# Mitochondrial ribosomal protein L20 (MRPL20), Gallus gallus

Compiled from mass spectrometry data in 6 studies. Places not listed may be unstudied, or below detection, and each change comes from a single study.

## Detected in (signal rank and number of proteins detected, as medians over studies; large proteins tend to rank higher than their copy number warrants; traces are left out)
chondrogenic micromass culture | rank 1300 of 5900 (1 study)
liver | rank 1700 of 5300 (1 study)
DT40 cells | rank 2700 of 5100 (2 studies, 1900 to 3500)
brain | rank 4300 of 6300 (1 study)

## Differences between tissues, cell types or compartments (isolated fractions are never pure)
Gallus gallus embryo cells | migrasomes (trypsin) vs cell body | 2.2-fold higher (n=2)